Pyruvate dehydrogenase E1 component subunit alpha (PDHA1) in Macaca mulatta

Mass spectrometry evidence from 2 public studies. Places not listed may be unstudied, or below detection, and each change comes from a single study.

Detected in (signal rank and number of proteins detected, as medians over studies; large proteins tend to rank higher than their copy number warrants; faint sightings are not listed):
• heart	no. 110 of 3300 (1 study)
• ileocecum	no. 330 of 5300 (1 study)
• duodenum	no. 370 of 5900 (1 study)
• uterus	no. 440 of 4800 (1 study)
• dorsolateral prefrontal cortex	no. 240 of 1100 (1 study)
• liver	no. 520 of 4900 (1 study)
• primary visual cortex	no. 290 of 1200 (1 study)
• entorhinal cortex	no. 370 of 1300 (1 study)